== Proteins secreted by unstimulated cultured mouse mast cells [1-168 of 337] ==

Mouse mast cells were kept in culture, and proteins released into a simple Tyrode's salt buffer were collected without any stimulus. Mast cells store proteases and other mediators in secretory granules, which they release on activation (degranulation). This page shows what reaches the supernatant at rest.

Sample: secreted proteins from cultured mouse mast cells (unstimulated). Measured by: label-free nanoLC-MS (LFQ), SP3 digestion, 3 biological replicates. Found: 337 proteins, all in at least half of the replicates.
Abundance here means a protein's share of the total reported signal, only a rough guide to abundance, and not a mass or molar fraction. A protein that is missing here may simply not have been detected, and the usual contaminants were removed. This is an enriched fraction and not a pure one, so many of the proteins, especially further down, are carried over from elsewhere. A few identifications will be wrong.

{"symbol": "Actb", "share (%)": 8.5}
{"symbol": "Serpinb1a", "share (%)": 7}
{"symbol": "Lgals1", "share (%)": 3}
{"symbol": "Inhca", "share (%)": 2.7}
{"symbol": "Cpa3", "share (%)": 2.7}
{"symbol": "Ldha", "share (%)": 2.5}
{"symbol": "Cma1", "share (%)": 2.3}
{"symbol": "Tpsb2", "share (%)": 2}
{"symbol": "Ppia", "share (%)": 1.7}
{"symbol": "Mcpt4", "share (%)": 1.7}
{"symbol": "Pkm", "share (%)": 1.6}
{"symbol": "Msn", "share (%)": 1.6}
{"symbol": "Basp1", "share (%)": 1.4}
{"symbol": "Nme2", "share (%)": 1.3}
{"symbol": "Ftl1", "share (%)": 1.2}
{"symbol": "Aldoa", "share (%)": 1.2}
{"symbol": "H4c1", "share (%)": 1.2}
{"symbol": "Calm3/Calm2/Calm1/…", "share (%)": 1.2}
{"symbol": "Pfn1", "share (%)": 1.1}
{"symbol": "Ywhaz", "share (%)": 1}
{"symbol": "Sod1", "share (%)": 1}
{"symbol": "Vim", "share (%)": 1}
{"symbol": "Tkt", "share (%)": 0.94}
{"symbol": "Cfl1", "share (%)": 0.93}
{"symbol": "Ywhae", "share (%)": 0.88}
{"symbol": "Prdx1", "share (%)": 0.87}
{"symbol": "Vwa5a", "share (%)": 0.84}
{"symbol": "Hspa8", "share (%)": 0.84}
{"symbol": "Gapdh", "share (%)": 0.81}
{"symbol": "Lcp1", "share (%)": 0.8}
{"symbol": "H3c2", "share (%)": 0.79}
{"symbol": "H2bc4/H2bc18/H2bc9/…", "share (%)": 0.74}
{"symbol": "Fth1", "share (%)": 0.73}
{"symbol": "Gsr", "share (%)": 0.71}
{"symbol": "Uba52/Rps27a/Ubb/…", "share (%)": 0.67}
{"symbol": "Cltc", "share (%)": 0.65}
{"symbol": "Hexb", "share (%)": 0.61}
{"symbol": "Myh9", "share (%)": 0.61}
{"symbol": "Hist1h2ap/Hist1h2ao/Hist1h2an/…", "share (%)": 0.59}
{"symbol": "Gsn", "share (%)": 0.59}
{"symbol": "Tpi1", "share (%)": 0.57}
{"symbol": "Anpep", "share (%)": 0.55}
{"symbol": "Tln1", "share (%)": 0.54}
{"symbol": "Gstm1", "share (%)": 0.54}
{"symbol": "Tpm3", "share (%)": 0.5}
{"symbol": "Pgk1", "share (%)": 0.49}
{"symbol": "Eef1a1", "share (%)": 0.44}
{"symbol": "Cotl1", "share (%)": 0.44}
{"symbol": "Cap1", "share (%)": 0.43}
{"symbol": "Arhgdib", "share (%)": 0.43}
{"symbol": "Clic1", "share (%)": 0.42}
{"symbol": "Acta1/Actc1/Actg2/…", "share (%)": 0.42}
{"symbol": "Taldo1", "share (%)": 0.41}
{"symbol": "Wdr1", "share (%)": 0.4}
{"symbol": "Hnrnpa2b1", "share (%)": 0.37}
{"symbol": "Hsp90ab1", "share (%)": 0.36}
{"symbol": "Serpinb6", "share (%)": 0.36}
{"symbol": "Gpi", "share (%)": 0.33}
{"symbol": "Eno1", "share (%)": 0.33}
{"symbol": "Otub1", "share (%)": 0.32}
{"symbol": "Cd63", "share (%)": 0.31}
{"symbol": "Man2b1", "share (%)": 0.31}
{"symbol": "Gdi2", "share (%)": 0.3}
{"symbol": "Dpysl2", "share (%)": 0.3}
{"symbol": "Coro1a", "share (%)": 0.28}
{"symbol": "Hnrnpa3", "share (%)": 0.27}
{"symbol": "Iqgap1", "share (%)": 0.27}
{"symbol": "Gusb", "share (%)": 0.27}
{"symbol": "Calr", "share (%)": 0.26}
{"symbol": "Tuba1b", "share (%)": 0.26}
{"symbol": "Ywhab", "share (%)": 0.26}
{"symbol": "Tagln2", "share (%)": 0.25}
{"symbol": "Sdcbp", "share (%)": 0.25}
{"symbol": "Ptma", "share (%)": 0.25}
{"symbol": "Arhgdia", "share (%)": 0.24}
{"symbol": "Pla2g7", "share (%)": 0.24}
{"symbol": "Capg", "share (%)": 0.23}
{"symbol": "Ywhag", "share (%)": 0.23}
{"symbol": "Pdia3", "share (%)": 0.22}
{"symbol": "Hspa5", "share (%)": 0.22}
{"symbol": "Gm1043", "share (%)": 0.22}
{"symbol": "Pgam1", "share (%)": 0.22}
{"symbol": "Adk", "share (%)": 0.21}
{"symbol": "Txn", "share (%)": 0.21}
{"symbol": "Tubb5", "share (%)": 0.21}
{"symbol": "Xkrx", "share (%)": 0.2}
{"symbol": "Sh3bgrl3", "share (%)": 0.2}
{"symbol": "Ggh", "share (%)": 0.19}
{"symbol": "Akr1b1", "share (%)": 0.19}
{"symbol": "Blmh", "share (%)": 0.19}
{"symbol": "A0A5F8MPE6", "share (%)": 0.19}
{"symbol": "Pdxk", "share (%)": 0.18}
{"symbol": "Ptk2", "share (%)": 0.17}
{"symbol": "Myh10", "share (%)": 0.16}
{"symbol": "Sfn", "share (%)": 0.16}
{"symbol": "Myl6", "share (%)": 0.16}
{"symbol": "Dsp", "share (%)": 0.16}
{"symbol": "Mdh2", "share (%)": 0.15}
{"symbol": "Serpinb9b", "share (%)": 0.15}
{"symbol": "Lamp2", "share (%)": 0.15}
{"symbol": "Actn4", "share (%)": 0.14}
{"symbol": "Psmb1", "share (%)": 0.14}
{"symbol": "Anp32a", "share (%)": 0.14}
{"symbol": "Psma1", "share (%)": 0.13}
{"symbol": "Esd", "share (%)": 0.13}
{"symbol": "Vcp", "share (%)": 0.13}
{"symbol": "Ckb", "share (%)": 0.12}
{"symbol": "Eef2", "share (%)": 0.12}
{"symbol": "Cat", "share (%)": 0.12}
{"symbol": "Flnb", "share (%)": 0.12}
{"symbol": "Txnrd1", "share (%)": 0.11}
{"symbol": "Glud1", "share (%)": 0.11}
{"symbol": "Mdh1", "share (%)": 0.11}
{"symbol": "Tpt1", "share (%)": 0.11}
{"symbol": "Jup", "share (%)": 0.11}
{"symbol": "Pgd", "share (%)": 0.11}
{"symbol": "P4hb", "share (%)": 0.11}
{"symbol": "Npc2", "share (%)": 0.1}
{"symbol": "Aldh2", "share (%)": 0.1}
{"symbol": "Anxa6", "share (%)": 0.096}
{"symbol": "Psma6", "share (%)": 0.09}
{"symbol": "Mcpt3", "share (%)": 0.085}
{"symbol": "Set", "share (%)": 0.083}
{"symbol": "Prdx6", "share (%)": 0.083}
{"symbol": "Vcl", "share (%)": 0.082}
{"symbol": "C3", "share (%)": 0.082}
{"symbol": "Capza2", "share (%)": 0.079}
{"symbol": "Aldh9a1", "share (%)": 0.075}
{"symbol": "Ctsd", "share (%)": 0.073}
{"symbol": "Cd44", "share (%)": 0.069}
{"symbol": "Ptms", "share (%)": 0.068}
{"symbol": "Fn1", "share (%)": 0.066}
{"symbol": "Ahcy", "share (%)": 0.065}
{"symbol": "Capzb", "share (%)": 0.064}
{"symbol": "Ddc", "share (%)": 0.063}
{"symbol": "Ywhaq", "share (%)": 0.062}
{"symbol": "Lmna", "share (%)": 0.06}
{"symbol": "Naglu", "share (%)": 0.057}
{"symbol": "Npm1", "share (%)": 0.057}
{"symbol": "Hexa", "share (%)": 0.056}
{"symbol": "Rnh1", "share (%)": 0.056}
{"symbol": "Atp5if1", "share (%)": 0.056}
{"symbol": "Park7", "share (%)": 0.055}
{"symbol": "Psap", "share (%)": 0.053}
{"symbol": "Psat1", "share (%)": 0.053}
{"symbol": "Crip1", "share (%)": 0.052}
{"symbol": "Blvrb", "share (%)": 0.051}
{"symbol": "Prdx4", "share (%)": 0.051}
{"symbol": "Creg1", "share (%)": 0.048}
{"symbol": "Dnase2", "share (%)": 0.048}
{"symbol": "Cndp2", "share (%)": 0.048}
{"symbol": "Got2", "share (%)": 0.048}
{"symbol": "Got1", "share (%)": 0.047}
{"symbol": "Gns", "share (%)": 0.047}
{"symbol": "Hspa4", "share (%)": 0.047}
{"symbol": "Ran/Rasl2-9", "share (%)": 0.047}
{"symbol": "Ctsb", "share (%)": 0.046}
{"symbol": "Eif5a", "share (%)": 0.045}
{"symbol": "Psma3", "share (%)": 0.045}
{"symbol": "Cyb5a", "share (%)": 0.045}
{"symbol": "Gmfg", "share (%)": 0.044}
{"symbol": "Cycs", "share (%)": 0.043}
{"symbol": "Gm2a", "share (%)": 0.043}
{"symbol": "Alyref/Alyref2", "share (%)": 0.043}
{"symbol": "Psma5", "share (%)": 0.042}
{"symbol": "Psma7", "share (%)": 0.042}
{"symbol": "Actg1", "share (%)": 0.041}
{"symbol": "Nme1", "share (%)": 0.041}

Mast cell granule proteases (carboxypeptidase A3, chymase, tryptase beta-2 and mast cell protease 4) rank high even without stimulation. Much of the list is abundant cytosolic protein such as actin, glycolytic enzymes and 14-3-3 proteins, which likely reflects leakage or loss of cells as well as active secretion.